Title: CELE_R102.2 DUF4440 domain-containing protein, Caenorhabditis elegans

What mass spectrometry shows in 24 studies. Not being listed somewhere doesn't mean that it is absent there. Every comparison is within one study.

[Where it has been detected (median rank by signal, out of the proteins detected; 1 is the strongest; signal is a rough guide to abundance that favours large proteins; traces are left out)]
* dauer larva: no. 820 of 3100 (1 study)
* whole body: no. 1100 of 4900 (6 studies, 130 to 2100)
* larva: no. 1100 of 3300 (1 study)
* whole organism: no. 1300 of 4500 (5 studies, 650 to 2000)
* L4 larva: no. 930 of 1700 (1 study)
* gonad: no. 1700 of 2500 (1 study)
* whole animal: no. 2400 of 4700 (4 studies, 880 to 2800)
* young adult: no. 2600 of 5200 (2 studies, 2600 to 2700)

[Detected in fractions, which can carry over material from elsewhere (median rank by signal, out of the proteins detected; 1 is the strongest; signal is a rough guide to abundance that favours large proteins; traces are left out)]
* whole-animal lysate, soluble fraction: no. 780 of 4000 (1 study)

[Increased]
* single whole adult Caenorhabditis elegans worms | adult day 10 vs adult day 1 | 1.6× (n=10)
* single whole adult Caenorhabditis elegans worms | adult day 5 vs adult day 1 | 1.8× (n=11)
* single whole aged Caenorhabditis elegans worms | mobility class C vs mobility class A | 1.6× (n=10)
* whole adult C. elegans worms | day 5 vs day 1 of adulthood, wild type | 1.7× (n=4)

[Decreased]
* whole adult Caenorhabditis elegans worms fed E. coli HT115 | ncl-1 RNAi vs control RNAi at adult day 12 | 1.5× (n=5)

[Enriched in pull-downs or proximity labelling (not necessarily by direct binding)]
* streptavidin pull-downs of biotinylated proteins from whole Caenorhabditis elegans animals | DAF-16::TurboID pull-down vs control line pull-down, wild-type background | 66× (n=3)
* streptavidin pull-downs of biotinylated proteins from whole Caenorhabditis elegans animals | DAF-16::TurboID pull-down in daf-2(e1370) vs control line pull-down | 56× (n=3)
* streptavidin pull-downs from Caenorhabditis elegans worms | UFD-3 TurboID pull-down vs no TurboID control | 22× (n=3)
* TurboID proximity-labelling pull-downs from adult Caenorhabditis elegans | TurboID::NPP-14 pull-down vs TurboID::PIE-1 3'UTR control | quantified only in NPP-14 bait (n=3)